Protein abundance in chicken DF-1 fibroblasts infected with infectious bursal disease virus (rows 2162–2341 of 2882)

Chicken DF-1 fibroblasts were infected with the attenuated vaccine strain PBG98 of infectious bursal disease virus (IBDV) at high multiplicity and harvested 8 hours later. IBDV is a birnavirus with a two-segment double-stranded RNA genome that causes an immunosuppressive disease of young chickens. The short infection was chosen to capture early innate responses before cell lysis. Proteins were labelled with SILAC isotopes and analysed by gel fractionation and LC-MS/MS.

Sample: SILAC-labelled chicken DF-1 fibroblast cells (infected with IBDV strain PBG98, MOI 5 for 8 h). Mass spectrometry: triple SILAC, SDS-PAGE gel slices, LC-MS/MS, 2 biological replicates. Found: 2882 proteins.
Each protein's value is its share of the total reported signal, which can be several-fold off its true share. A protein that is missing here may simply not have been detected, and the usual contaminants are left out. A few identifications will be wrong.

2162. XP_046799059.1 – armadillo-like helical domain-containing protein 3 isoform X2 [7.4 ppm]
2163. XP_040513127.2 – mitochondrial fission 1 protein [7.4 ppm]
2164. XP_046798797.1 – coiled-coil domain-containing protein 6 isoform X2 [7.4 ppm]
2165. XP_003642968.2 – non-lysosomal glucosylceramidase [7.3 ppm]
2166. XP_426371.3 – aldehyde dehydrogenase family 3 member B1 [7.3 ppm]
2167. NP_001376175.2 – tubulin-specific chaperone D [7.3 ppm]
2168. XP_046794778.1 – DNA-directed RNA polymerases I and III subunit RPAC1 isoform X3 [7.3 ppm]
2169. XP_040505843.2 – NADPH:adrenodoxin oxidoreductase, mitochondrial isoform X12 [7.2 ppm]
2170. XP_015133831.1 – immunoglobulin-binding protein 1 isoform X2 [7.2 ppm]
2171. NP_001383649.1 – protein lin-9 homolog isoform 2 [7.2 ppm]
2172. PTPN11 – Tyrosine-protein phosphatase non-receptor type 11 [7.2 ppm]
2173. XP_417479.3 – engulfment and cell motility protein 2 isoform X4 [7.2 ppm]
2174. XP_046796294.1 – arfaptin-1 isoform X8 [7.2 ppm]
2175. XP_046799034.1 – F-box/LRR-repeat protein 15 [7.2 ppm]
2176. XP_015151732.2 – ubiquinol-cytochrome c reductase complex assembly factor 1 isoform X1 [7.1 ppm]
2177. XP_015151672.1 – RNA-binding protein Musashi homolog 2 isoform X13 [7.1 ppm]
2178. NP_001376412.1 – nucleoporin Nup43 [7.1 ppm]
2179. NP_001289066.1 – NADH dehydrogenase [ubiquinone] 1 alpha subcomplex subunit 2 [7.1 ppm]
2180. XP_015152166.1 – cyclin-D1-binding protein 1 isoform X4 [7.1 ppm]
2181. XP_421257.5 – ubiquinone biosynthesis monooxygenase COQ6, mitochondrial [7.1 ppm]
2182. XP_422661.2 – integrin-linked kinase-associated serine/threonine phosphatase 2C [7.1 ppm]
2183. UBLCP1 – Ubiquitin-like domain-containing CTD phosphatase 1 [7.1 ppm]
2184. XP_040553513.1 – polypeptide N-acetylgalactosaminyltransferase 2 isoform X2 [7 ppm]
2185. XP_046754588.1 – arf-GAP domain and FG repeat-containing protein 1 isoform X17 [7 ppm]
2186. CNOT10 – CCR4-NOT transcription complex subunit 10 [7 ppm]
2187. XP_046759328.1 – synaptobrevin homolog YKT6 isoform X1 [7 ppm]
2188. XP_015146784.1 – malonyl-CoA-acyl carrier protein transacylase, mitochondrial [7 ppm]
2189. XP_003641319.5 – cleavage and polyadenylation specificity factor subunit 7 [7 ppm]
2190. XP_423597.2 – EKC/KEOPS complex subunit TPRKB [7 ppm]
2191. XP_046799673.1 – X-ray repair cross-complementing protein 5 isoform X3 [7 ppm]
2192. XP_015131757.1 – store-operated calcium entry-associated regulatory factor isoform X2 [7 ppm]
2193. XP_419282.4 – polyribonucleotide nucleotidyltransferase 1, mitochondrial isoform X1 [6.9 ppm]
2194. NP_001376240.2 – vesicle transport protein USE1 [6.9 ppm]
2195. NP_001006248.1 – deoxyribose-phosphate aldolase isoform b [6.9 ppm]
2196. XP_046797732.1 – serine palmitoyltransferase 2 isoform X1 [6.9 ppm]
2197. XP_046800531.1 – 5-AMP-activated protein kinase subunit beta-2 isoform X3 [6.9 ppm]
2198. XP_015139152.1 – acyl-CoA:lysophosphatidylglycerol acyltransferase 1 isoform X3 [6.9 ppm]
2199. XP_001233592.3 – 28S ribosomal protein S15, mitochondrial [6.9 ppm]
2200. XP_046754685.1 – 60S ribosomal export protein NMD3 isoform X2 [6.9 ppm]
2201. XP_046786989.1 – serine/threonine-protein kinase OSR1 isoform X2 [6.9 ppm]
2202. XP_040554444.1 – cleavage and polyadenylation specificity factor subunit 3 isoform X3 [6.8 ppm]
2203. XP_003640625.2 – exosome complex component RRP43 [6.8 ppm]
2204. XP_046756688.1 – vasorin isoform X2 [6.8 ppm]
2205. XP_001231650.1 – pre-mRNA-splicing factor 38B [6.8 ppm]
2206. NP_001264454.1 – NADH dehydrogenase [ubiquinone] 1 beta subcomplex subunit 6 [6.8 ppm]
2207. XP_424995.3 – Golgi phosphoprotein 3 [6.8 ppm]
2208. NP_001153454.1 – serine/threonine-protein phosphatase CPPED1 [6.8 ppm]
2209. XP_040513170.1 – OTU domain-containing protein 5 [6.8 ppm]
2210. BABAM2 – BRISC and BRCA1-A complex member 2 [6.8 ppm]
2211. NP_001165357.1 – ragulator complex protein LAMTOR5 [6.8 ppm]
2212. XP_015147705.2 – integrin alpha-11 isoform X4 [6.8 ppm]
2213. XP_046794874.1 – DNA primase large subunit isoform X1 [6.8 ppm]
2214. XP_001232199.4 – sphingomyelin phosphodiesterase 4 isoform X2 [6.7 ppm]
2215. XP_046794036.1 – serine/threonine-protein phosphatase 4 regulatory subunit 1 isoform X22 [6.7 ppm]
2216. XP_040513198.1 – NADH dehydrogenase [ubiquinone] 1 beta subcomplex subunit 11, mitochondrial [6.7 ppm]
2217. TK1 – Thymidine kinase, cytosolic [6.7 ppm]
2218. XP_015152235.2 – 1-phosphatidylinositol 4,5-bisphosphate phosphodiesterase gamma-1 isoform X6 [6.7 ppm]
2219. NP_001186366.2 – zinc finger C3HC-type protein 1 [6.7 ppm]
2220. XP_040521742.1 – armadillo repeat-containing protein 10 isoform X3 [6.7 ppm]
2221. YP_010037842.1 – cytochrome c oxidase subunit I (mitochondrion) [6.7 ppm]
2222. MINPP1 – Multiple inositol polyphosphate phosphatase 1 [6.6 ppm]
2223. NP_001269310.1 – mitochondrial amidoxime-reducing component 1 [6.6 ppm]
2224. XP_015142530.1 – importin-8 isoform X1 [6.6 ppm]
2225. XP_424685.4 – geranylgeranyl pyrophosphate synthase isoform X1 [6.6 ppm]
2226. XP_040519009.1 – adenosylhomocysteinase 3 isoform X6 [6.6 ppm]
2227. NHLRC2 – NHL repeat-containing protein 2 [6.6 ppm]
2228. CHUK – Inhibitor of nuclear factor kappa-B kinase subunit alpha [6.6 ppm]
2229. XP_419707.3 – plasma alpha-L-fucosidase [6.6 ppm]
2230. TRIP13 – Pachytene checkpoint protein 2 homolog [6.6 ppm]
2231. XP_040509465.1 – splicing factor 3A subunit 2 isoform X1 [6.6 ppm]
2232. XP_015149846.1 – forkhead box protein K1 isoform X2 [6.5 ppm]
2233. JMJD6 – Bifunctional arginine demethylase and lysyl-hydroxylase JMJD6 [6.5 ppm]
2234. XP_040556901.1 – serine/arginine-rich splicing factor 5 isoform X3 [6.5 ppm]
2235. XP_015142514.1 – ADP-ribosylation factor GTPase-activating protein 2 isoform X1 [6.5 ppm]
2236. XP_015149907.1 – ATP synthase mitochondrial F1 complex assembly factor 2 isoform X2 [6.5 ppm]
2237. XP_015147414.1 – myelin expression factor 2 isoform X13 [6.5 ppm]
2238. XP_046754490.1 – tRNA methyltransferase 10 homolog C isoform X2 [6.5 ppm]
2239. NP_001025974.2 – spermine synthase [6.4 ppm]
2240. XP_421626.3 – lymphoid-specific helicase isoform X1 [6.4 ppm]
2241. XP_001232942.4 – beta-2-syntrophin [6.4 ppm]
2242. XP_046800631.1 – sterol O-acyltransferase 1 isoform X5 [6.4 ppm]
2243. XP_040559276.1 – RNA-binding motif, single-stranded-interacting protein 1 isoform X6 [6.4 ppm]
2244. XP_040558121.1 – transcription factor A, mitochondrial isoform X2 [6.3 ppm]
2245. NP_001006502.1 – NADH dehydrogenase [ubiquinone] 1 beta subcomplex subunit 8, mitochondrial precursor [6.3 ppm]
2246. XP_015131496.2 – serine/threonine-protein kinase PRP4 homolog isoform X1 [6.3 ppm]
2247. XP_003642643.1 – zinc finger protein ZPR1 isoform X1 [6.3 ppm]
2248. XP_004947508.1 – nicotinamide/nicotinic acid mononucleotide adenylyltransferase 1 [6.3 ppm]
2249. NP_001186595.1 – synaptosomal-associated protein 23 [6.2 ppm]
2250. XP_015139999.2 – polyphosphoinositide phosphatase isoform X1 [6.2 ppm]
2251. RELL1 – RELT-like protein 1 [6.2 ppm]
2252. NP_989987.1 – lipoamide acyltransferase component of branched-chain alpha-keto acid dehydrogenase complex, mitochondrial precursor [6.2 ppm]
2253. NP_001025853.3 – surfeit locus protein 6 [6.2 ppm]
2254. P23668 – 16 kDa beta-galactoside-binding lectin [6.2 ppm]
2255. NP_001026223.1 – protein phosphatase 1B isoform b [6.2 ppm]
2256. CLPTM1L – Lipid scramblase CLPTM1L [6.2 ppm]
2257. XP_003640897.5 – nudC domain-containing protein 1 isoform X2 [6.2 ppm]
2258. NP_001264300.2 – ribosomal RNA-processing protein 7 homolog A [6.2 ppm]
2259. CCDC43 – Coiled-coil domain-containing protein 43 [6.2 ppm]
2260. NP_001264353.2 – ubiquitin-conjugating enzyme E2 variant 3 [6.2 ppm]
2261. XP_040513228.1 – transmembrane protein 147 [6.2 ppm]
2262. XP_015153662.1 – lathosterol oxidase [6.1 ppm]
2263. GOLM2 – Protein GOLM2 [6.1 ppm]
2264. NP_001265037.1 – NADH dehydrogenase [ubiquinone] 1 alpha subcomplex subunit 6 [6.1 ppm]
2265. XP_046763002.1 – arfaptin-2 isoform X3 [6.1 ppm]
2266. XP_004945572.3 – tRNA pseudouridine synthase A isoform X2 [6 ppm]
2267. FOSL2 – Fos-related antigen 2 [6 ppm]
2268. XP_015130895.1 – dynein light chain 1, cytoplasmic [6 ppm]
2269. XP_414067.6 – tumor necrosis factor receptor type 1-associated DEATH domain protein [6 ppm]
2270. XP_046760288.1 – signal transducer and activator of transcription 5A isoform X2 [6 ppm]
2271. XP_025009195.2 – DIS3-like exonuclease 2 isoform X3 [6 ppm]
2272. XP_015156942.2 – protein PAT1 homolog 1 [6 ppm]
2273. XP_004941154.1 – ADP-ribose pyrophosphatase, mitochondrial isoform X3 [6 ppm]
2274. XP_421155.5 – transmembrane protein 87A isoform X2 [6 ppm]
2275. XP_025011387.1 – ankyrin repeat domain-containing protein 13A isoform X3 [6 ppm]
2276. XP_003640423.1 – coiled-coil domain-containing protein 134 isoform X5 [5.9 ppm]
2277. XP_015128483.2 – RNA-binding protein 14 isoform X1 [5.9 ppm]
2278. XP_015138869.2 – endoplasmic reticulum lectin 1 isoform X2 [5.9 ppm]
2279. XP_040505607.1 – glutamine-rich protein 2 [5.9 ppm]
2280. XP_046760218.1 – glycogen [starch] synthase, liver isoform X1 [5.9 ppm]
2281. NP_001012560.2 – protein O-glucosyltransferase 1 precursor [5.9 ppm]
2282. NP_001264998.1 – ribosomal RNA small subunit methyltransferase NEP1 [5.9 ppm]
2283. XP_001232780.3 – NADH dehydrogenase [ubiquinone] iron-sulfur protein 8, mitochondrial [5.8 ppm]
2284. XP_001233575.1 – NADH dehydrogenase [ubiquinone] iron-sulfur protein 5 isoform X1 [5.8 ppm]
2285. XP_015141608.2 – triokinase/FMN cyclase [5.8 ppm]
2286. NP_001006134.2 – ubiquitin carboxyl-terminal hydrolase 4 [5.8 ppm]
2287. XP_417082.2 – conserved oligomeric Golgi complex subunit 6 [5.8 ppm]
2288. XP_015127981.1 – exosome complex component RRP46 [5.8 ppm]
2289. MXRA8 – Matrix remodeling-associated protein 8 [5.8 ppm]
2290. XP_004942975.1 – CLIP-associating protein 1 isoform X35 [5.8 ppm]
2291. XP_015144392.1 – BAG family molecular chaperone regulator 3 isoform X1 [5.7 ppm]
2292. XP_040507488.1 – DNA polymerase beta isoform X3 [5.7 ppm]
2293. XP_024999554.2 – neuron navigator 1 isoform X7 [5.7 ppm]
2294. XP_046795209.1 – SR-related and CTD-associated factor 8 isoform X3 [5.7 ppm]
2295. XP_040562577.1 – COMM domain-containing protein 6 isoform X3 [5.7 ppm]
2296. HDAC1 – Histone deacetylase 1 [5.7 ppm]
2297. YP_010037844.1 – ATP synthase F0 subunit 8 (mitochondrion) [5.7 ppm]
2298. ARHGEF6 – Rho guanine nucleotide exchange factor 6 [5.7 ppm]
2299. NP_001289055.1 – U6 snRNA-associated Sm-like protein LSm6 isoform 2 [5.6 ppm]
2300. XP_015143150.1 – melanoma inhibitory activity protein 2 isoform X6 [5.6 ppm]
2301. XP_421207.3 – ER membrane protein complex subunit 7 [5.6 ppm]
2302. NP_001026540.2 – F-box-like/WD repeat-containing protein TBL1XR1 [5.5 ppm]
2303. XP_422526.5 – adenylate kinase 4, mitochondrial [5.5 ppm]
2304. XP_015135224.3 – nuclear pore complex protein Nup214 isoform X3 [5.5 ppm]
2305. NP_001012855.2 – adaptin ear-binding coat-associated protein 2 [5.5 ppm]
2306. NP_001384523.1 – SHC-transforming protein 1 isoform e [5.5 ppm]
2307. XP_423856.7 – tetratricopeptide repeat protein 38 [5.5 ppm]
2308. NP_001383030.1 – transformer-2 protein homolog beta isoform 2 [5.5 ppm]
2309. XP_040507986.1 – amyloid beta precursor like protein 2 isoform X7 [5.5 ppm]
2310. XP_040556053.1 – N-acetyl-D-glucosamine kinase [5.5 ppm]
2311. XP_046760720.1 – 2-hydroxyacyl-CoA lyase 2 isoform X4 [5.5 ppm]
2312. NP_001186426.4 – protein disulfide isomerase CRELD2 precursor [5.5 ppm]
2313. XP_040504227.1 – golgin subfamily A member 3 isoform X2 [5.4 ppm]
2314. XP_003640487.1 – adaptin ear-binding coat-associated protein 1 [5.4 ppm]
2315. XP_040512451.1 – ankycorbin isoform X10 [5.4 ppm]
2316. NP_001012586.1 – cleavage stimulation factor subunit 3 [5.4 ppm]
2317. XP_040509082.1 – pre-rRNA 2-O-ribose RNA methyltransferase FTSJ3 isoform X1 [5.4 ppm]
2318. XP_415413.3 – sulfhydryl oxidase 2 [5.4 ppm]
2319. XP_424309.7 – fumarylacetoacetate hydrolase domain-containing protein 2A isoform X1 [5.4 ppm]
2320. ATG7 – Ubiquitin-like modifier-activating enzyme ATG7 [5.4 ppm]
2321. XP_046757989.1 – cytokine receptor-like factor 3 isoform X1 [5.4 ppm]
2322. XP_025002642.1 – DCN1-like protein 5 isoform X3 [5.4 ppm]
2323. XP_040553390.1 – band 4.1-like protein 2 isoform X1 [5.4 ppm]
2324. XP_423069.1 – phosphatidylinositol 4-kinase type 2-alpha [5.3 ppm]
2325. XP_015140029.2 – glutamyl-tRNA(Gln) amidotransferase subunit A, mitochondrial isoform X2 [5.3 ppm]
2326. XP_024999422.1 – succinate dehydrogenase cytochrome b560 subunit, mitochondrial isoform X5 [5.3 ppm]
2327. XP_046761656.1 – ras GTPase-activating protein 1 isoform X2 [5.3 ppm]
2328. XP_025000362.1 – ubiquitin-conjugating enzyme E2 R2 isoform X2 [5.3 ppm]
2329. XP_040556751.1 – ubiquitin carboxyl-terminal hydrolase 47 isoform X6 [5.3 ppm]
2330. NP_001315283.1 – putative protein PTGES3L [5.2 ppm]
2331. XP_040505484.1 – WASH complex subunit 4 isoform X2 [5.2 ppm]
2332. SUMO1 – Small ubiquitin-related modifier 1 [5.2 ppm]
2333. XP_046797745.1 – cleavage and polyadenylation specificity factor subunit 2 isoform X1 [5.2 ppm]
2334. XP_040513259.1 – DNA polymerase delta catalytic subunit, partial [5.2 ppm]
2335. XP_416073.5 – inner nuclear membrane protein Man1 isoform X1 [5.2 ppm]
2336. XP_004935735.3 – protein LTV1 homolog [5.1 ppm]
2337. XP_015132976.1 – adenosine 5-monophosphoramidase HINT2 isoform X1 [5.1 ppm]
2338. XP_418337.3 – protein virilizer homolog [5.1 ppm]
2339. XP_040506280.1 – huntingtin-interacting protein 1 isoform X6 [5.1 ppm]
2340. XP_046796037.1 – protein transport protein Sec24B isoform X3 [5.1 ppm]
2341. XP_015155323.2 – tRNA-dihydrouridine(47) synthase [5.1 ppm]